Proteome of fetal liver from female control sheep [1-234 of 3757]

Livers were collected from female sheep fetuses in control, vehicle-treated pregnancies, as the reference for fetuses exposed to testosterone. The fetal liver makes blood cells as well as carrying out metabolic work. Proteins were measured by label-free mass spectrometry.

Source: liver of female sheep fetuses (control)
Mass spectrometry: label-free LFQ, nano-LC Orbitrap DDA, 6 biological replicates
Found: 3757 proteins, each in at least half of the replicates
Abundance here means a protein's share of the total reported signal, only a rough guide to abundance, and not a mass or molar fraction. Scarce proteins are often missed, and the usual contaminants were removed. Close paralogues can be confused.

LOC101106199 (Hemoglobin fetal subunit beta) [P02083] from Ovis aries: 9.2%; CPS1 (Uncharacterized protein) [W5QD37] from Ovis aries: 7.6%; HBAI (Hemoglobin subunit alpha-1/2) [P68240] from Ovis aries: 7.4%; ALB (Albumin) [P14639] from Ovis aries: 2.7%; ACTG1 (Actin, cytoplasmic 2) [P63258] from Bos taurus: 2%; GLUD1 (Glutamate dehydrogenase 1, mitochondrial) [A0A140T871] from Bos taurus: 1.9%; LOC101107948 (Histone H4) [P62803] from Bos taurus: 1.7%; H2BC12 (Histone H2B type 1-K) [Q2M2T1] from Bos taurus: 1.4%; H2AJ (Histone H2A.J) [Q3ZBX9] from Bos taurus: 1.4%; FTL (Ferritin light chain) [O46415] from Bos taurus: 1.3%.
EEF1A1 (Elongation factor 1-alpha 1) [P68103] from Bos taurus: 0.99%; ARG1 (Arginase) [W5PWY0] from Ovis aries: 0.93%; RGN (Regucalcin) [B3VSC1] from Ovis aries: 0.91%; P02082 (Hemoglobin fetal subunit beta) from Capra hircus: 0.8%; GAPDH (Glyceraldehyde-3-phosphate dehydrogenase) [P10096] from Ovis aries: 0.73%; ALDOB (Fructose-bisphosphate aldolase B) [P52210] from Ovis aries: 0.73%; TUBB4B (Tubulin beta-4B chain) [Q3MHM5] from Bos taurus: 0.69%; GATM (Glycine amidinotransferase) [Q6ITZ6] from Ovis aries: 0.64%; TUBA1B (Tubulin alpha-1B chain) [Q2XVP4] from Bos taurus: 0.64%; ATP5F1B (ATP synthase F(1) complex catalytic subunit beta, mitochondrial) [P00829] from Bos taurus: 0.61%.
P4HB (Protein disulfide-isomerase) [W5Q9H2] from Ovis aries: 0.61%; HSP90B1 (Heat shock protein 90 beta family member 1) [W5Q4E1] from Ovis aries: 0.55%; TF (Transferrin) [W5PF65] from Ovis aries: 0.54%; Pdia3 (Protein disulfide-isomerase) [D3K382] from Capra hircus: 0.49%; HSP90AA1 (Heat shock protein HSP 90-alpha) [Q9GKX7] from Bos taurus: 0.47%; AHSG (Alpha-2-HS-glycoprotein) [P29701] from Ovis aries: 0.45%; FBP1 (Fructose-1,6-bisphosphatase 1) [P09199] from Ovis aries: 0.42%; CALR (Calreticulin) [W5PJG7] from Ovis aries: 0.41%; HSD17B10 (3-hydroxyacyl-CoA dehydrogenase type-2) [O02691] from Bos taurus: 0.39%; HSPA8 (Heat shock cognate 71 kDa protein) [P19120] from Bos taurus: 0.38%.
ATP5A1 (ATP synthase subunit alpha) [W5NY50] from Ovis aries: 0.38%; HSPA5 (Endoplasmic reticulum chaperone BiP) [Q0VCX2] from Bos taurus: 0.37%; PPIA (Peptidyl-prolyl cis-trans isomerase A) [P62936] from Bos taurus: 0.37%; HSPD1 (Uncharacterized protein) [F1MUZ9] from Bos taurus: 0.36%; PGD (6-phosphogluconate dehydrogenase, decarboxylating) [P00349] from Ovis aries: 0.36%; ALDH6A1 (Aldehyde dehydrogenase 6 family member A1) [W5NS43] from Ovis aries: 0.36%; ASS1 (Argininosuccinate synthase 1) [W5PCU1] from Ovis aries: 0.34%; PRDX2 (Peroxiredoxin 2) [C8BKC5] from Ovis aries: 0.33%; ALDH1A1 (Aldehyde dehydrogenase 1A1) [P51977] from Ovis aries: 0.33%; HPD (4-hydroxyphenylpyruvate dioxygenase) [W5PSL9] from Ovis aries: 0.33%.
CLTC (Clathrin heavy chain 1) [P49951] from Bos taurus: 0.3%; LOC101112245 (Adenosylhomocysteinase) [W5PHX1] from Ovis aries: 0.28%; EEF2 (Elongation factor 2) [Q3SYU2] from Bos taurus: 0.28%; CAT (Catalase) [P00432] from Bos taurus: 0.28%; AFP (Alpha fetoprotein) [W5PX07] from Ovis aries: 0.28%; ANXA6 (Annexin A6) [P79134] from Bos taurus: 0.28%; ENO1 (Uncharacterized protein) [W5PIG7] from Ovis aries: 0.26%; FTH1 (Ferritin heavy chain) [P18685] from Ovis aries: 0.26%; ACTN4 (Alpha-actinin-4) [A5D7D1] from Bos taurus: 0.25%; KRT8 (Keratin 8) [A0A287A8E9] from Sus scrofa: 0.25%.
OTC (Ornithine transcarbamylase, mitochondrial) [P84010] from Ovis aries: 0.25%; HGD (Homogentisate 1,2-dioxygenase) [W5QF94] from Ovis aries: 0.25%; CYB5A (Cytochrome b5) [P00171] from Bos taurus: 0.24%; PDIA6 (PDIA6 protein) [E1CAJ6] from Sus scrofa: 0.24%; MDH2 (Malate dehydrogenase, mitochondrial) [Q32LG3] from Bos taurus: 0.24%; FABP1 (Fatty acid binding protein 1) [I1SR69] from Capra hircus: 0.24%; SCP2 (Sterol carrier protein 2) [W5P7N5] from Ovis aries: 0.24%; GOT2 (Aspartate aminotransferase, mitochondrial) [P08907] from Equus caballus: 0.23%; ACAA2 (Uncharacterized protein) [G3CH53] from Ovis aries: 0.22%; ALDH1L1 (Aldehyde dehydrogenase 1 family member L1) [W5P8S8] from Ovis aries: 0.22%.
LOC101116336 (Carboxylic ester hydrolase) [W5QA37] from Ovis aries: 0.22%; SERPINA1 (Alpha-1-antiproteinase) [P12725] from Ovis aries: 0.21%; PEBP1 (Phosphatidylethanolamine-binding protein 1) [P13696] from Bos taurus: 0.2%; ECHS1 (Enoyl-CoA hydratase, mitochondrial) [Q58DM8] from Bos taurus: 0.2%; HSP90AB1 (Uncharacterized protein) [F1RQU2] from Sus scrofa: 0.19%; PTGR1 (Prostaglandin reductase 1) [W5P9M2] from Ovis aries: 0.19%; ALDH2 (Aldehyde dehydrogenase, mitochondrial) [P20000] from Bos taurus: 0.19%; KRT18 (Keratin 18) [F6S1Q0] from Bos taurus: 0.19%; YWHAE (14-3-3 protein epsilon) [P62262] from Ovis aries: 0.19%; HSPB1 (Heat shock protein beta-1) [Q3T149] from Bos taurus: 0.19%.
MTTP (Microsomal triglyceride transfer protein) [W5PZC8] from Ovis aries: 0.19%; PPIB (Peptidyl-prolyl cis-trans isomerase B) [P80311] from Bos taurus: 0.19%; MYH9 (Uncharacterized protein) [F1MQ37] from Bos taurus: 0.19%; EPHX2 (Epoxide hydrolase 2) [W5PIU4] from Ovis aries: 0.19%; FMO3 (Flavin-containing monooxygenase) [W5PRR0] from Ovis aries: 0.18%; SULT1E1 (Sulfotransferase) [W5PJY1] from Ovis aries: 0.18%; CA3 (Carbonic anhydrase 3) [Q3SZX4] from Bos taurus: 0.18%; ACAT2 (Acetyl-CoA acetyltransferase 2) [W5P358] from Ovis aries: 0.18%; ALDH7A1 (Alpha-aminoadipic semialdehyde dehydrogenase) [Q2KJC9] from Bos taurus: 0.17%; GSTA1 (Glutathione S-transferase A1) [Q28035] from Bos taurus: 0.17%.
AKR1A1 (Aldo-keto reductase family 1 member A1) [W5NUN8] from Ovis aries: 0.16%; TUBB (Tubulin beta chain) [Q767L7] from Bos taurus: 0.16%; HADHA (Hydroxyacyl-coenzyme A dehydrogenase/3-ketoacyl-coenzyme A thiolase/enoyl-coenzyme A hydratase (Trifunctional protein) alpha subunit) [B6UV59] from Ovis aries: 0.16%; ACSM3 (Acyl-CoA synthetase medium chain family member 3) [W5PUH2] from Ovis aries: 0.16%; H2AC20 (Histone H2A type 2-C) [A1A4R1] from Bos taurus: 0.16%; GDI2 (Rab GDP dissociation inhibitor beta) [P50397] from Bos taurus: 0.15%; MAT1A (S-adenosylmethionine synthase) [W5PKE6] from Ovis aries: 0.15%; PDIA4 (Protein disulfide-isomerase) [W5QC35] from Ovis aries: 0.15%; VCP (Transitional endoplasmic reticulum ATPase) [Q3ZBT1] from Bos taurus: 0.15%; EPHX1 (Epoxide hydrolase) [F2X2Y8] from Capra hircus: 0.15%.
SPTBN1 (Spectrin beta chain) [W5NZX9] from Ovis aries: 0.15%; IVD (Isovaleryl-CoA dehydrogenase) [W5QG64] from Ovis aries: 0.14%; GLUD1 (Glutamate dehydrogenase) [W5NRK4] from Ovis aries: 0.14%; LOC100053259 (Histone H3.1) [P68432] from Bos taurus: 0.14%; CALM2 (Calmodulin) [Q6YNX6] from Ovis aries: 0.14%; EIF5A (Eukaryotic translation initiation factor 5A-1) [Q6EWQ7] from Bos taurus: 0.14%; ACO2 (Aconitate hydratase, mitochondrial) [P20004] from Bos taurus: 0.14%; PFN1 (Profilin-1) [P02584] from Bos taurus: 0.14%; PCK2 (Phosphoenolpyruvate carboxykinase 2, mitochondrial) [W5QD66] from Ovis aries: 0.13%; PRDX3 (Peroxiredoxin 3) [W5NUN0] from Ovis aries: 0.13%.
HSPE1 (10 kDa heat shock protein, mitochondrial) [P61603] from Bos taurus: 0.13%; GSTA1-1 (Microsomal glutathione-S-transferase) [W5PZE4] from Ovis aries: 0.13%; LOC101109111 (Uncharacterized protein) [W5PN69] from Ovis aries: 0.13%; CFL1 (Cofilin-1) [Q6B7M7] from Ovis aries: 0.13%; ALAD (Delta-aminolevulinic acid dehydratase) [Q58DK5] from Bos taurus: 0.13%; FGB (Fibrinogen beta chain) [W5NQ46] from Ovis aries: 0.13%; RBP1 (Retinol binding protein 1) [W5PAM5] from Ovis aries: 0.13%; TLN1 (Uncharacterized protein) [F1MDH3] from Bos taurus: 0.13%; LOC101106610 (Uncharacterized protein) [W5PJ49] from Ovis aries: 0.13%; MDH1 (Malate dehydrogenase, cytoplasmic) [Q3T145] from Bos taurus: 0.12%.
BHMT (Betaine--homocysteine S-methyltransferase 1) [Q5I597] from Bos taurus: 0.12%; MTHFD1 (Methylenetetrahydrofolate dehydrogenase, cyclohydrolase and formyltetrahydrofolate synthetase 1) [W5QJ32] from Ovis aries: 0.12%; RPSA (Small ribosomal subunit protein uS2) [Q4GWZ2] from Ovis aries: 0.12%; ISYNA1 (Inositol-3-phosphate synthase 1) [Q2NL29] from Bos taurus: 0.12%; ACO1 (Aconitase 1) [W5PZ94] from Ovis aries: 0.12%; GC (GC, vitamin D binding protein) [W5PTH1] from Ovis aries: 0.12%; TKT (Transketolase) [W5Q5G8] from Ovis aries: 0.12%; SPTAN1 (Spectrin alpha, non-erythrocytic 1) [E1BFB0] from Bos taurus: 0.12%; MAOB (Amine oxidase) [W5NZA9] from Ovis aries: 0.12%; HNRNPK (Heterogeneous nuclear ribonucleoprotein K) [Q3T0D0] from Bos taurus: 0.12%.
RACK1 (Small ribosomal subunit protein RACK1) [P63246] from Bos taurus: 0.11%; PC (Pyruvate carboxylase, mitochondrial) [Q29RK2] from Bos taurus: 0.11%; EEF1G (Eukaryotic translation elongation factor 1 gamma) [W5Q0L1] from Ovis aries: 0.11%; BLVRB (Flavin reductase (NADPH)) [P52556] from Bos taurus: 0.11%; ERP29 (Endoplasmic reticulum resident protein 29) [P81623] from Bos taurus: 0.11%; SDHA (Succinate dehydrogenase [ubiquinone] flavoprotein subunit, mitochondrial) [W5Q216] from Ovis aries: 0.11%; HSPA9 (Stress-70 protein, mitochondrial) [Q3ZCH0] from Bos taurus: 0.1%; LDHB (L-lactate dehydrogenase) [W5QGD1] from Ovis aries: 0.1%; ANXA2 (Annexin A2) [P04272] from Ovis aries: 0.1%; CPS1 (Uncharacterized protein) [F1ML89] from Bos taurus: 0.1%.
VDAC1 (Non-selective voltage-gated ion channel VDAC1) [A0A6P7EFR0] from Ovis aries: 0.1%; AKR1D1 (Aldo-keto reductase family 1 member D1) [W5PK05] from Ovis aries: 0.099%; NIPSNAP1 (Nipsnap homolog 1) [Q0P5K8] from Bos taurus: 0.099%; TPI1 (Triosephosphate isomerase) [Q5E956] from Bos taurus: 0.097%; DPYS (Dihydropyrimidinase) [W5Q252] from Ovis aries: 0.096%; PRDX1 (Peroxiredoxin-1) [Q5E947] from Bos taurus: 0.096%; GALK1 (Galactokinase) [A6H768] from Bos taurus: 0.096%; EIF4A1 (Eukaryotic initiation factor 4A-I) [Q3SZ54] from Bos taurus: 0.096%; RPL4 (Large ribosomal subunit protein uL4) [Q58DW0] from Bos taurus: 0.095%; HNRNPU (Heterogeneous nuclear ribonucleoprotein U (Scaffold attachment factor A)) [A2VDN7] from Bos taurus: 0.094%.
PYGL (Glycogen phosphorylase, liver form) [Q5MIB5] from Ovis aries: 0.093%; FLNB (Filamin B) [W5PT68] from Ovis aries: 0.092%; RAN (GTP-binding nuclear protein Ran) [Q3T054] from Bos taurus: 0.092%; HNRNPA2B1 (Heterogeneous nuclear ribonucleoproteins A2/B1) [Q2HJ60] from Bos taurus: 0.091%; PCBP1 (Poly(rC)-binding protein 1) [Q5E9A3] from Bos taurus: 0.09%; HADHB (Uncharacterized protein) [W5QBF9] from Ovis aries: 0.089%; SOD1 (Superoxide dismutase [Cu-Zn]) [P09670] from Ovis aries: 0.089%; ACAA1 (Acetyl-CoA acyltransferase 1) [W5NS74] from Ovis aries: 0.089%; HNRNPA3 (Heterogeneous nuclear ribonucleoprotein A3) [F2Z5B4] from Sus scrofa: 0.089%; ALDH9A1 (4-trimethylaminobutyraldehyde dehydrogenase) [Q2KJH9] from Bos taurus: 0.088%.
NDRG2 (Protein NDRG2) [Q3ZBA8] from Bos taurus: 0.088%; FGA (Fibrinogen alpha chain) [W5Q5H8] from Ovis aries: 0.087%; W5PC90 (Uncharacterized protein) from Ovis aries: 0.087%; DBI (Acyl-CoA-binding protein) [P07107] from Bos taurus: 0.087%; IQGAP2 (IQ motif containing GTPase activating protein 2) [W5Q613] from Ovis aries: 0.087%; CCT3 (T-complex protein 1 subunit gamma) [Q3T0K2] from Bos taurus: 0.086%; RPS3 (Small ribosomal subunit protein uS3) [Q3T169] from Bos taurus: 0.086%; FN1 (Fibronectin 1) [W5QDG8] from Ovis aries: 0.085%; ACAT1 (Acetyl-CoA acetyltransferase 1) [W5PN85] from Ovis aries: 0.085%; PRDX5 (Peroxiredoxin-5) [L0CSP6] from Ovis aries: 0.084%.
PHGDH (D-3-phosphoglycerate dehydrogenase) [W5QGS4] from Ovis aries: 0.084%; W5NYH2 (Nucleoside diphosphate kinase) from Ovis aries: 0.083%; UBA1 (Ubiquitin like modifier activating enzyme 1) [W5PVT6] from Ovis aries: 0.083%; TST (Thiosulfate sulfurtransferase) [P00586] from Bos taurus: 0.082%; FAH (Fumarylacetoacetate hydrolase) [W5Q0Y3] from Ovis aries: 0.082%; PGK1 (Phosphoglycerate kinase 1) [Q3T0P6] from Bos taurus: 0.081%; EHHADH (Enoyl-CoA hydratase and 3-hydroxyacyl CoA dehydrogenase) [W5QHA4] from Ovis aries: 0.081%; LOC101114663 (Uncharacterized protein) [W5PW57] from Ovis aries: 0.081%; IDH1 (Isocitrate dehydrogenase) [W5QCD6] from Ovis aries: 0.081%; CNDP2 (Cytosolic non-specific dipeptidase) [Q3ZC84] from Bos taurus: 0.081%.
SND1 (Staphylococcal nuclease domain-containing protein 1) [Q863B3] from Bos taurus: 0.078%; FGG (Fibrinogen gamma chain) [W5Q5A6] from Ovis aries: 0.078%; ALDH4A1 (Aldehyde dehydrogenase 4 family member A1) [W5PL79] from Ovis aries: 0.078%; UPB1 (Beta-ureidopropionase 1) [A7MBE8] from Bos taurus: 0.078%; VIM (Vimentin) [K4P1S1] from Ovis aries: 0.077%; RPLP0 (Large ribosomal subunit protein uL10) [Q95140] from Bos taurus: 0.076%; LOC101108414 (Uncharacterized protein) [W5NZN1] from Ovis aries: 0.076%; LOC101106395 (Uncharacterized protein) [W5PIS0] from Ovis aries: 0.074%; PLS3 (Plastin-3) [A7E3Q8] from Bos taurus: 0.074%; GANAB (Glucosidase II alpha subunit) [W5Q305] from Ovis aries: 0.074%.
GSTP1 (Glutathione S-transferase P) [Q9TTY8] from Capra hircus: 0.074%; HSPA1B/HSPA1A (Heat shock 70 kDa protein 1B) [Q27965] from Bos taurus: 0.074%; TXN (Thioredoxin) [P50413] from Ovis aries: 0.074%; PGRMC1 (Membrane-associated progesterone receptor component 1) [Q17QC0] from Bos taurus: 0.073%; ESD (S-formylglutathione hydrolase) [Q08E20] from Bos taurus: 0.072%; DDOST (Dolichyl-diphosphooligosaccharide--protein glycosyltransferase 48 kDa subunit) [A6QPY0] from Bos taurus: 0.072%; ADH4 (Alcohol dehydrogenase 4 (class II), pi polypeptide) [F1MFZ4] from Bos taurus: 0.072%; UGDH (UDP-glucose 6-dehydrogenase) [P12378] from Bos taurus: 0.072%; AK2 (Adenylate kinase 2, mitochondrial) [W5QI77] from Ovis aries: 0.071%; GOT1 (Aspartate aminotransferase, cytoplasmic) [P33097] from Bos taurus: 0.071%.
NNT (NAD(P) transhydrogenase, mitochondrial) [W5PFI3] from Ovis aries: 0.071%; RPS8 (Small ribosomal subunit protein eS8) [Q5E958] from Bos taurus: 0.071%; FASN (Fatty acid synthase) [W5Q6U0] from Ovis aries: 0.07%; ADH5 (Alcohol dehydrogenase class-3) [Q3ZC42] from Bos taurus: 0.07%; CCT8 (T-complex protein 1 subunit theta) [Q3ZCI9] from Bos taurus: 0.07%; ACSL4 (ACSL4 protein) [F1MBW3] from Bos taurus: 0.07%; LOC101116273 (Uncharacterized protein) [W5PC25] from Ovis aries: 0.069%; HNRNPM (Heterogeneous nuclear ribonucleoprotein M) [F1MY44] from Bos taurus: 0.069%; MIF (Macrophage migration inhibitory factor) [Q1ZZU7] from Ovis aries: 0.069%; CAND1 (Cullin associated and neddylation dissociated 1) [W5NVQ4] from Ovis aries: 0.069%.
GAL1 (Galectin) [I1X3V1] from Capra hircus: 0.068%; HSD17B4 (Hydroxysteroid 17-beta dehydrogenase 4) [W5NRH5] from Ovis aries: 0.068%; HMGB1 (High mobility group protein B1) [Q08IE6] from Bos taurus: 0.068%; RPL10A (Large ribosomal subunit protein uL1) [Q5E9E6] from Bos taurus: 0.068%; ANXA5 (Annexin) [A1L5B6] from Bos taurus: 0.067%; SLC25A13 (Solute carrier family 25 member 13) [F1MX88] from Bos taurus: 0.067%; RPS3A (Small ribosomal subunit protein eS1) [Q56JV9] from Bos taurus: 0.067%; UQCRC2 (Ubiquinol-cytochrome c reductase core protein II) [W5Q0F9] from Ovis aries: 0.067%; CCT5 (Chaperonin containing TCP1 subunit 5) [F1MWD3] from Bos taurus: 0.067%; CSE1L (Exportin-2) [A5D785] from Bos taurus: 0.066%.
HIST2H3PS2 (Histone H3.2) [P84227] from Bos taurus: 0.066%; GSTZ1 (Glutathione S-transferase zeta 1) [W5NWN0] from Ovis aries: 0.066%; IGF2R (Insulin like growth factor 2 receptor) [W5P3H8] from Ovis aries: 0.064%; HNRNPL (Heterogeneous nuclear ribonucleoprotein L) [E1BIB4] from Bos taurus: 0.064%; HOGA1 (4-hydroxy-2-oxoglutarate aldolase 1) [W5PMQ2] from Ovis aries: 0.063%; ASGR1 (Asialoglycoprotein receptor 1) [W5PKA1] from Ovis aries: 0.063%; EEF1B (Elongation factor 1-beta) [Q5E983] from Bos taurus: 0.063%; PHB1 (Prohibitin 1) [Q3T165] from Bos taurus: 0.063%; CPT2 (Carnitine palmitoyltransferase 2) [W5P878] from Ovis aries: 0.063%; RPL3 (Large ribosomal subunit protein uL3) [P39872] from Bos taurus: 0.062%.
TUFM (Elongation factor Tu) [W5NWF7] from Ovis aries: 0.062%; ECI2 (Enoyl-CoA delta isomerase 2) [W5NQ36] from Ovis aries: 0.062%; GALM (Aldose 1-epimerase) [W5PGC5] from Ovis aries: 0.061%; ARHGDIA (Rho GDP-dissociation inhibitor 1) [P19803] from Bos taurus: 0.061%; PGAM1 (Phosphoglycerate mutase 1) [Q3SZ62] from Bos taurus: 0.061%; ALDH8A1 (2-aminomuconic semialdehyde dehydrogenase) [Q0P5F9] from Bos taurus: 0.06%; RPS7 (Small ribosomal subunit protein eS7) [A6H769] from Bos taurus: 0.06%; RPLP1 (Large ribosomal subunit protein P1) [Q56K14] from Bos taurus: 0.06%; DYNC1H1 (Dynein cytoplasmic 1 heavy chain 1) [W5NYP8] from Ovis aries: 0.06%; PHB2 (Prohibitin-2) [Q2HJ97] from Bos taurus: 0.059%.
RPLP2 (Large ribosomal subunit protein P2) [P42899] from Bos taurus: 0.059%; ASL (Uncharacterized protein) [W5NRA9] from Ovis aries: 0.059%; AGL (Amylo-alpha-1, 6-glucosidase, 4-alpha-glucanotransferase) [W5Q8M3] from Ovis aries: 0.059%; VDAC2 (Non-selective voltage-gated ion channel VDAC2) [P68002] from Bos taurus: 0.058%.

Fetal hemoglobin, histones and ferritin light chain rank high, reflecting the blood-forming role of the fetal liver and its dense nucleated cell population. Alpha-fetoprotein is present, and urea cycle enzymes such as carbamoyl-phosphate synthase 1 and arginase are already abundant.